# Mus musculus Ankyrin repeat domain-containing protein 45 (Ankrd45)

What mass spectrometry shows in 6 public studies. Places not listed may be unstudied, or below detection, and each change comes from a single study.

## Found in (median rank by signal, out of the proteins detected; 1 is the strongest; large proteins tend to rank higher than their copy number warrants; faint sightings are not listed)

- round spermatids [rank 2900 of 6100 (2 studies, 2700 to 3200)]
- sperm [rank 3000 of 4600 (2 studies, 2900 to 3100)]
- testis [rank 4100 of 8400 (1 study)]
- cortex [rank 4600 of 6700 (1 study)]

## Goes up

- early pachytene vs zygotene spermatocytes, in sorted male germ cells from mouse testis: 6.5x (n=3)